Title: mRpS2 – Mitochondrial ribosomal protein S2 in Drosophila melanogaster

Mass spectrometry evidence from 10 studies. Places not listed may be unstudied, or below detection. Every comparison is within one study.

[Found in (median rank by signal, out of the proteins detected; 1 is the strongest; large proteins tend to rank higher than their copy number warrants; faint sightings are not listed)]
- flight muscle | #850 of 2200 (1 study)
- whole body | #2900 of 4900 (2 studies, 2000 to 3800)
- prepupa | #3600 of 6900 (1 study)
- head | #3700 of 5800 (2 studies, 3400 to 3900)
- testis | #3900 of 5700 (1 study)

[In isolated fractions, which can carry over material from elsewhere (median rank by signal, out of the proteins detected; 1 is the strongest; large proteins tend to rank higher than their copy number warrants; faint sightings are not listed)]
- Kc167 cells, nucleus | #680 of 3600 (1 study)

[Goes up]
- dissected guts of adult male Drosophila melanogaster | P. entomophila infection (6 h) vs uninfected | 3-fold (n=5)
- dissected guts of adult male Drosophila melanogaster | P. entomophila infection (16 h) vs uninfected | 3-fold (n=5)
- dissected guts of adult female Drosophila melanogaster | P. entomophila infection (16 h) vs uninfected | 2.7-fold (n=5)

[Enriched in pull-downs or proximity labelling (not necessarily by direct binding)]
- oligo-dT polyA+ RNA pull-downs from Drosophila S2 cells | formaldehyde crosslinked vs non-crosslinked | 22-fold (n=3)

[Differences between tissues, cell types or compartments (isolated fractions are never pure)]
- Drosophila melanogaster | jump muscle vs flight muscle | 3.2-fold lower (n=2)